**Triacylglycerols, diacylglycerols and cholesteryl esters detected in human urine from surgical patients**

Urine was collected from Foley catheters during routine surgery in adults whose liver biopsies showed normal histology. Neutral lipids, namely triacylglycerols, diacylglycerols and cholesteryl esters, were extracted and measured by targeted mass spectrometry.

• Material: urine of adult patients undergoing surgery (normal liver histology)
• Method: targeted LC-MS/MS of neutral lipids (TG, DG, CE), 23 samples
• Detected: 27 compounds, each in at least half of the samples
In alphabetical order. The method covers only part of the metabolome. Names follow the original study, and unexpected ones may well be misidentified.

• CE 18:2
• CE 20:4
• DG 32:0
• DG 34:0
• DG 34:1
• DG 34:2
• DG 36:0
• DG 36:2
• DG 36:3
• TG 46:1
• TG 47:1
• TG 48:0
• TG 48:1
• TG 48:2
• TG 49:1
• TG 50:1
• TG 50:2
• TG 50:3
• TG 52:1
• TG 52:2
• TG 52:3
• TG 52:4
• TG 54:2
• TG 54:3
• TG 54:4
• TG 54:5
• TG 54:6

The detected species are mostly triacylglycerols with 46 to 54 carbons in total, together with a few diacylglycerols and the cholesteryl esters of linoleic and arachidonic acid, which resembles the composition of plasma lipoproteins. Healthy urine carries very little neutral lipid, so traces of blood or shed cells in catheter samples could contribute.